ATP9B Probable phospholipid-transporting ATPase IIB, Homo sapiens

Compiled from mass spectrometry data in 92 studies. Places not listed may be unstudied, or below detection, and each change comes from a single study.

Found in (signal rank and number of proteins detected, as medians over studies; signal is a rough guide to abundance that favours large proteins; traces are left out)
adrenal gland	#2400 of 6300 (1 study)
renal proximal tubular epithelial cells (Homo sapiens with BK polyomavirus)	#2600 of 6400 (1 study)
renal proximal tubular epithelial cells	#2800 of 6400 (1 study)
ARPE-19 cells	#3400 of 8300 (1 study)
tumor-associated macrophages	#2600 of 4700 (2 studies, 670 to 4500)
valve interstitial cells	#3400 of 7600 (1 study)
MM.1S cells	#3700 of 8300 (1 study)
blood platelets	#2600 of 4100 (1 study)
NCI-H929 cells	#3800 of 8500 (1 study)
KBM-7 cells	#3600 of 7500 (1 study)
proximal tubular epithelial cells	#3400 of 6400 (1 study)
monocyte-derived macrophages	#3300 of 5800 (4 studies, 2700 to 4300)
THP-1 macrophages (Homo sapiens with Vaccinia virus)	#3700 of 7200 (1 study)
pancreatic islets	#3000 of 4700 (1 study)
THP-1 macrophages	#3300 of 5600 (3 studies, 3100 to 3800)
thoracic aorta	#3800 of 6800 (1 study)
HCT116 cells	#4600 of 9900 (2 studies, 4300 to 4800)
trophectoderm-like cells	#4300 of 8600 (1 study)
D283 Med cells	#4600 of 9600 (1 study)
kidney tubular epithelial cells	#4600 of 9200 (1 study)
THP-1 cells	#3900 of 6400 (1 study)
SK-MEL-28 cells	#5100 of 11000 (1 study)
NCI-H660 cells	#4800 of 9500 (1 study)
differentiated neural progenitor cells	#3800 of 5900 (1 study)
HepG2 cells	#4400 of 7200 (2 studies, 3100 to 5700)
MRC-5 cells (Homo sapiens with Simian adenovirus Y25 with Severe acute respiratory syndrome coronavirus 2)	#4000 of 5900 (1 study)
N/TERT-1 keratinocytes	#4300 of 6900 (1 study)
JJN-3 cells	#4700 of 8400 (1 study)
MRC-5 cells	#4000 of 5900 (1 study)
liver spheroids	#4000 of 5900 (1 study)
kidney	#4200 of 6400 (1 study)
HFFF-TERT fibroblasts (Homo sapiens with Human betaherpesvirus 5)	#4800 of 7800 (1 study)
Jurkat cells	#5000 of 8400 (2 studies, 3700 to 6200)
LNCaP cells	#4800 of 7700 (2 studies, 4300 to 5300)
HEK293 cells	#5200 of 9000 (4 studies, 3300 to 6800)
osteoblasts	#4700 of 7100 (1 study)
synovial membrane	#4700 of 7000 (1 study)
Ishikawa cells	#4700 of 6800 (1 study)
PC-3 cells	#5000 of 7900 (2 studies, 4400 to 5700)
microglia	#4800 of 7200 (1 study)
glioblastoma cells	#5300 of 8700 (2 studies, 4500 to 6200)
SEM cells	#5200 of 8100 (1 study)
HAP1 cells	#5300 of 8300 (2 studies, 4600 to 5900)
BT-20 cells	#5200 of 8100 (1 study)
GSC456 glioblastoma stem cells	#4900 of 7000 (1 study)
MEG-01 cells	#5000 of 7400 (1 study)
22Rv1 cells	#5000 of 7300 (1 study)
pancreatic tumor	#5100 of 7600 (1 study)
CD4+ T cells	#5100 of 7700 (1 study)
IMR-90 cells	#5300 of 8100 (1 study)
K562 cells	#5400 of 8200 (3 studies, 5000 to 5800)
A375 cells	#5800 of 9000 (1 study)
prefrontal cortex	#5600 of 8500 (1 study)
PANC-1 cells	#5700 of 8600 (1 study)
SH-SY5Y cells	#6000 of 9400 (1 study)
NALM-6 cells	#5700 of 8100 (1 study)
OPM-2 cells	#5700 of 8100 (1 study)
colorectal tumor	#6300 of 10000 (1 study)
medulloblastoma	#5700 of 8200 (1 study)
DLD-1 cells	#6100 of 9300 (2 studies, 6000 to 6200)
HT-1080 cells	#6000 of 8900 (1 study)
ovarian tumor	#6000 of 8900 (1 study)
medulloblastoma tumor	#5800 of 8300 (1 study)
MDA-MB-231 cells	#6300 of 9400 (3 studies, 5000 to 6600)
Merkel cell carcinoma xenograft tumor (Homo sapiens with Mus musculus)	#6700 of 11000 (1 study)
LS180 cells	#6800 of 11000 (1 study)
Huh7 cells	#7600 of 11000 (1 study)

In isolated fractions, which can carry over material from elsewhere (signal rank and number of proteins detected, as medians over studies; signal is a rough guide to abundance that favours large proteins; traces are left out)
metastatic melanoma tissue, extracellular vesicles	#810 of 6000 (1 study)

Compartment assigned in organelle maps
Golgi apparatus, including endosome and lysosome	HCC827 cells, MCF7 cells, NCI-H322 cells, U251 cells
golgi apparatus	SGBS adipocytes

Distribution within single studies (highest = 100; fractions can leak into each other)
HCC38 cells 100, HCC1143 cells 92, T47D cells 75, CAL-51 cells 70, down to SUM149PT cells 42
MDA-MB-453 cells 100, MDA-MB-231 cells 88, SUM185PE cells 62, HCC1599 cells 51, down to BT-549 cells 12
fractions of HEK293T cells: whole 100, microsomes 82, REEP5-positive ER membrane vesicles 41

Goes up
human 22Rv1 prostate cancer cells vs human RWPE-1 benign prostate epithelial cells; 22Rv1 prostate cancer cells vs benign RWPE-1 cells, both in MEM: 1.7x (n=3)
human hTERT-RPE-1 cells synchronised with palbociclib; 15 h (M/early G1) vs 0 h after release from palbociclib arrest: 1.4x (n=2)
human Huh7 hepatoma cells; MERS-CoV infection (24 h) vs mock: 1.4x (n=3)
induced hepatocytes differentiated from human iPSCs in culture vs human induced pluripotent stem cells; induced hepatocytes vs iPSCs, both control: 1.6x (n=5)
H9 human embryonic stem cells differentiating into induced neurons by NGN2 induction; day 2 vs day 0 of neuronal differentiation: 1.4x (n=2)
day-12 induced neurons derived from human H9 embryonic stem cells; ATG12 knockout vs wild type: 1.3x (n=3)
human induced pluripotent stem cells differentiated into keratinocytes in culture; day 17 of differentiation vs day 0: 1.5x (n=5)
human Ff-I01 iPSCs differentiated into hepatocyte-like cells in 2D culture; day 9 of differentiation vs day 0 iPSCs: 1.5x (n=3)
human Ff-I01 iPSCs differentiated into hepatocyte-like cells in 2D culture; day 11 of differentiation vs day 0 iPSCs: 1.5x (n=3)
human Ff-I01 iPSCs differentiated into hepatocyte-like cells in 2D culture; day 13 of differentiation vs day 0 iPSCs: 2.4x (n=3)
human Ff-I01 iPSCs differentiated into hepatocyte-like cells in 2D culture; day 17 of differentiation vs day 0 iPSCs: 4.6x (n=2)
human Ff-I01 iPSCs differentiated into hepatocyte-like cells in 2D culture; day 21 of differentiation vs day 0 iPSCs: 3.4x (n=3)
human LNCaP prostate cancer cells vs human RWPE-1 benign prostate epithelial cells; LNCaP prostate cancer cells vs benign RWPE-1 cells, both in MEM: 2.5x (n=3)
human LNCaP cells grown in charcoal-stripped serum medium; 10 nM R1881 vs ethanol vehicle: 1.7x (n=3)
human MDA-MB-231 breast cancer cells; palbociclib (7 days) vs DMSO, in serum-containing medium: 1.4x (n=2)
human PC3 prostate cancer cells vs human RWPE-1 benign prostate epithelial cells; PC3 prostate cancer cells vs benign RWPE-1 cells, both in MEM: 2.6x (n=3)
human SH-SY5Y neuroblastoma cells; differentiation for 10 days vs undifferentiated, wild type: 2.1x (n=3)
PMA-differentiated human THP-1 macrophages vs human THP-1 cells; PMA-differentiated M0 macrophages vs undifferentiated THP-1 monocytes: 3.1x (n=3)

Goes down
human KOLF2.1J iPSCs differentiated into neurons in culture; day 10 of neuronal differentiation vs undifferentiated iPSCs: 2.1x (n=5)
human NCI-H1944 lung adenocarcinoma cells; IFN-γ (48 h) vs no IFN-γ, both with negative control siRNA: 1.3x (n=3)
human PSN1 pancreatic cancer cells; JNJ-64619178 plus indisulam (96 h) vs DMSO: 1.5x (n=8)

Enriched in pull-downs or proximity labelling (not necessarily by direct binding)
anti-galectin-9 immunoprecipitates from human monocyte-derived dendritic cells vs anti-IgG isotype control immunoprecipitates from human monocyte-derived dendritic cells; galectin-9 IP vs isotype IgG IP: quantified only in Gal9 IP (n=3)

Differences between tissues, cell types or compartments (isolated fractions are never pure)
Homo sapiens A549 cells; late vs early endosomes, infected without amphotericin B: 1.7x higher (n=3)
Homo sapiens CD4+ T cells; membrane/organelle fraction vs cytosol, resting cells: 4.7x higher (n=3)
human HEK293T cells expressing cleavable epitope-tagged SEC61b; microsomes vs cell lysate: 1.6x higher (n=3)
extracellular vesicles from conditioned medium of human Jurkat cells; 100,000 g pellet vs 10,000 g pellet: 3.2x higher (n=3)

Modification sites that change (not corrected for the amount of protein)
T521 phosphorylation (O43861): human PANC-1 pancreatic carcinoma cells; vvDD-IL2 vaccinia virus infection vs mock: 1.5x lower (n=4)